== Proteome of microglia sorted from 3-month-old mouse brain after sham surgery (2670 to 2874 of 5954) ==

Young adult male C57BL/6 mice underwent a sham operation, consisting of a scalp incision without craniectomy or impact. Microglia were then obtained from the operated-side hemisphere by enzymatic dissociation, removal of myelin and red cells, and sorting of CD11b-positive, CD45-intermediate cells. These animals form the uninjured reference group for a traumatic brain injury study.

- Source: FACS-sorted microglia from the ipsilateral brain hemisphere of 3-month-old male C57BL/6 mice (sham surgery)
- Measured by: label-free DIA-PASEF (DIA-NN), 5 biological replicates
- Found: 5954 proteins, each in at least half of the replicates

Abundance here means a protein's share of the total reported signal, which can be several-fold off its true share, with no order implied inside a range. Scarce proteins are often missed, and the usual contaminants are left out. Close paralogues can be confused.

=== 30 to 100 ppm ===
gene,protein_name
1700017B05Rik,RIKEN cDNA 1700017B05 gene
Abcb6,ATP-binding cassette sub-family B member 6
Adgre1,Adhesion G protein-coupled receptor E1
Adnp,Activity-dependent neuroprotector homeobox protein
Agk,"Acylglycerol kinase, mitochondrial"
Akap9,A-kinase anchor protein 9
Alad,Delta-aminolevulinic acid dehydratase
Ankfy1,Rabankyrin-5
Ankle2,Ankyrin repeat and LEM domain-containing protein 2
Apeh,Acylamino-acid-releasing enzyme
Arhgef1,Rho guanine nucleotide exchange factor 1
Arih1,E3 ubiquitin-protein ligase ARIH1
Arl6ip1,ADP-ribosylation factor-like protein 6-interacting protein 1
Arsg,Arylsulfatase G
Atp13a1,Endoplasmic reticulum transmembrane helix translocase
Atp6v1d,V-type proton ATPase subunit D
Bag6,Large proline-rich protein BAG6
Bcl10,B-cell lymphoma/leukemia 10
Bcl2l1,Bcl-2-like protein 1
Borcs7,BLOC-1-related complex subunit 7
Bpnt2,"Golgi-resident adenosine 3',5'-bisphosphate 3'-phosphatase"
Bsdc1,BSD domain-containing protein 1
Bsg,Basigin
Caap1,Caspase activity and apoptosis inhibitor 1
Cad,Multifunctional protein CAD
Capn7,Calpain-7
Casp3,Caspase-3
Cc2d1b,Coiled-coil and C2 domain-containing protein 1B
Ccdc127,Coiled-coil domain-containing protein 127
Ccdc134,Coiled-coil domain-containing protein 134
Cebpz,CCAAT/enhancer-binding protein zeta
Cfh,Complement factor H
Clcc1,Chloride channel CLIC-like protein 1
Clpx,"ATP-dependent clpX-like chaperone, mitochondrial"
Cmtr1,Cap-specific mRNA (nucleoside-2'-O-)-methyltransferase 1
Cnn2,Calponin-2
Cnot9,CCR4-NOT transcription complex subunit 9
Commd5,COMM domain-containing protein 5
Cr1l,Complement component receptor 1-like protein
Ctps2,CTP synthase 2
Cwc27,Spliceosome-associated protein CWC27 homolog
Cxxc5,CXXC-type zinc finger protein 5
Dap,Death-associated protein 1
Dhrs7b,Dehydrogenase/reductase SDR family member 7B
Dip2b,Disco-interacting protein 2 homolog B
Dnajc10,DnaJ homolog subfamily C member 10
Dnajc13,DnaJ heat shock protein family (Hsp40) member C13
Dpm3,Dolichol-phosphate mannosyltransferase subunit 3
Dpysl3,Dihydropyrimidinase-related protein 3
Ebna1bp2,Probable rRNA-processing protein EBP2
Eed,Polycomb protein EED
Eif2s3y,"Eukaryotic translation initiation factor 2 subunit 3, Y-linked"
Ephx1,Epoxide hydrolase 1
Exog,"Nuclease EXOG, mitochondrial"
Exosc10,Exosome complex component 10
Fam114a2,Protein FAM114A2
FAM120A,Constitutive coactivator of PPAR-gamma-like protein 1
Fam91a1,Protein FAM91A1
Fam98a,Protein FAM98A
Fgg,Fibrinogen gamma chain
Flot1,Flotillin-1
Fmnl3,Formin-like protein 3
Frmd4a,FERM domain-containing protein 4A
Fxn,"Frataxin, mitochondrial"
Gapvd1,GTPase-activating protein and VPS9 domain-containing protein 1
Gbf1,Golgi-specific brefeldin A-resistance guanine nucleotide exchange factor 1
Gmip,GEM-interacting protein
Gmppb,Mannose-1-phosphate guanylyltransferase catalytic subunit beta
Golga1,Golgin subfamily A member 1
Gtf3c3,"General transcription factor IIIC, polypeptide 3"
Gtf3c4,General transcription factor 3C polypeptide 4
Hacd2,Very-long-chain (3R)-3-hydroxyacyl-CoA dehydratase 2
Hars2,"Histidine--tRNA ligase, mitochondrial"
Hgs,Hepatocyte growth factor-regulated tyrosine kinase substrate
Hsdl2,Hydroxysteroid dehydrogenase-like protein 2
Icam1,Intercellular adhesion molecule 1
Igkv8-27,Immunoglobulin kappa chain variable 8-27
Ikbkb,Inhibitor of nuclear factor kappa-B kinase subunit beta
Ikbkg,NF-kappa-B essential modulator
Imp3,U3 small nucleolar ribonucleoprotein protein IMP3
Itpr2,"Inositol 1,4,5-trisphosphate-gated calcium channel ITPR2"
Jak1,Tyrosine-protein kinase JAK1
Jund,Transcription factor JunD
Kdm3b,Lysine-specific demethylase 3B
Kif13b,Kinesin family member 13B
Kras,GTPase KRas
Lair1,Leukocyte-associated immunoglobulin-like receptor 1
Lamc1,Laminin subunit gamma-1
Las1l,Ribosomal biogenesis protein LAS1L
Macrod1,ADP-ribose glycohydrolase MACROD1
Map2k6,Dual specificity mitogen-activated protein kinase kinase 6
Mccc1,"Methylcrotonoyl-CoA carboxylase subunit alpha, mitochondrial"
Mcrip1,Mapk-regulated corepressor-interacting protein 1
Med21,Mediator of RNA polymerase II transcription subunit 21
Mettl26,Methyltransferase-like 26
Mier1,Mesoderm induction early response protein 1
Mix23,Protein MIX23
Mlxipl,Carbohydrate-responsive element-binding protein
Mre11,Double-strand break repair protein MRE11
Mrpl41,Large ribosomal subunit protein mL41
Mrpl58,Large ribosomal subunit protein mL62
Mrps26,Small ribosomal subunit protein mS26
Mrto4,mRNA turnover protein 4 homolog
Msra,Mitochondrial peptide methionine sulfoxide reductase
Mthfd1l,"Monofunctional C1-tetrahydrofolate synthase, mitochondrial"
N4bp2l2,NEDD4-binding protein 2-like 2
Nagpa,N-acetylglucosamine-1-phosphodiester alpha-N-acetylglucosaminidase
Nceh1,Neutral cholesterol ester hydrolase 1
Ndufaf7,"Protein arginine methyltransferase NDUFAF7, mitochondrial"
Neu4,Sialidase-4
Nfatc2,"Nuclear factor of activated T-cells, cytoplasmic 2"
Nhlrc2,NHL repeat-containing protein 2
Nipbl,Nipped-B-like protein
Nosip,Nitric oxide synthase-interacting protein
Nudcd2,NudC domain-containing protein 2
Oard1,ADP-ribose glycohydrolase OARD1
Oxr1,Oxidation resistance protein 1
P33monox,Putative monooxygenase p33MONOX
Palm,Paralemmin-1
Pelp1,"Proline-, glutamic acid- and leucine-rich protein 1"
Pfkl,"ATP-dependent 6-phosphofructokinase, liver type"
Pik3cg,"Phosphatidylinositol 4,5-bisphosphate 3-kinase catalytic subunit gamma isoform"
Pitrm1,"Presequence protease, mitochondrial"
Pla2g4a,Cytosolic phospholipase A2
Plekhf1,Pleckstrin homology domain-containing family F member 1
Plekho2,Pleckstrin homology domain-containing family O member 2
Pogz,Pogo transposable element with ZNF domain
Polb,DNA polymerase beta
Ppil4,Peptidyl-prolyl cis-trans isomerase-like 4
Ppp1r10,Serine/threonine-protein phosphatase 1 regulatory subunit 10
Pptc7,Protein phosphatase PTC7 homolog
Prkra,Interferon-inducible double-stranded RNA-dependent protein kinase activator A
Prxl2a,Peroxiredoxin-like 2A
Psmb5,Proteasome subunit beta type-5
Psme3ip1,PSME3-interacting protein
Pum2,Pumilio homolog 2
Q9CRC3,UPF0235 protein C15orf40 homolog
QNG1,Queuosine 5'-phosphate N-glycosylase/hydrolase
Rab11fip5,Rab11 family-interacting protein 5
Rbpms,RNA-binding protein with multiple splicing
Rer1,Protein RER1
Riox2,Ribosomal oxygenase 2
Ripk1,Receptor-interacting serine/threonine-protein kinase 1
Rmnd5a,E3 ubiquitin-protein ligase RMND5A
Rnf214,RING finger protein 214
Rnf220,E3 ubiquitin-protein ligase Rnf220
Rsrc2,Arginine/serine-rich coiled-coil protein 2
Rufy1,RUN and FYVE domain-containing protein 1
Rxrb,Retinoic acid receptor RXR-beta
Sall3,Sal-like protein 3
Sap130,Histone deacetylase complex subunit SAP130
Sap30bp,SAP30-binding protein
Sccpdh,Saccharopine dehydrogenase-like oxidoreductase
Scnm1,Sodium channel modifier 1
Sec61a1,Protein transport protein Sec61 subunit alpha isoform 1
Sfswap,"Splicing factor, suppressor of white-apricot homolog"
Sgf29,SAGA-associated factor 29
Sipa1,Signal-induced proliferation-associated protein 1
Slirp,"SRA stem-loop-interacting RNA-binding protein, mitochondrial"
Smim8,Small integral membrane protein 8
Sp110,Sp110 nuclear body protein
Spart,Spartin
Specc1l,Cytospin-A
Stam2,Signal transducing adapter molecule 2
Stat3,Signal transducer and activator of transcription 3
Sts,Steryl-sulfatase
Stx1a,Syntaxin-1A
Syf2,Pre-mRNA-splicing factor SYF2
Syn1,Synapsin-1
Taf7,Transcription initiation factor TFIID subunit 7
Tapbpl,Tapasin-related protein
Tbc1d13,TBC1 domain family member 13
Tbc1d15,TBC1 domain family member 15
Terf2,Telomeric repeat-binding factor 2
Thtpa,Thiamine-triphosphatase
Timm8b,Mitochondrial import inner membrane translocase subunit Tim8 B
Tk2,"Thymidine kinase 2, mitochondrial"
Tmem214,Transmembrane protein 214
Tmem230,Transmembrane protein 230
Tmem30a,Cell cycle control protein 50A
Tmem33,Transmembrane protein 33
Tmem87a,Transmembrane protein 87A
Tomm5,Mitochondrial import receptor subunit TOM5 homolog
Tor1b,Torsin-1B
Tppp3,Tubulin polymerization-promoting protein family member 3
Trim2,Tripartite motif-containing protein 2
Trmt5,tRNA (guanine(37)-N(1))-methyltransferase
Trmt6,tRNA (adenine(58)-N(1))-methyltransferase non-catalytic subunit TRM6
Trmt61a,tRNA (adenine(58)-N(1))-methyltransferase catalytic subunit TRMT61A
Txnrd1,"Thioredoxin reductase 1, cytoplasmic"
Uba3,NEDD8-activating enzyme E1 catalytic subunit
Uba7,Ubiquitin-like modifier-activating enzyme 7
Ube2g2,Ubiquitin-conjugating enzyme E2 G2
Ubfd1,Ubiquitin domain-containing protein UBFD1
Ubl4a,Ubiquitin-like protein 4A
Usp25,Ubiquitin carboxyl-terminal hydrolase 25
Vps37b,Vacuolar protein sorting-associated protein 37B
Vsnl1,Visinin-like protein 1
Washc5,WASH complex subunit 5
Xpnpep3,Xaa-Pro aminopeptidase 3
Xrcc6,X-ray repair cross-complementing protein 6
Yipf4,Protein YIPF4
Zc3h15,Zinc finger CCCH domain-containing protein 15
Znf532,Zinc finger protein 532
Znf652,Zinc finger protein 652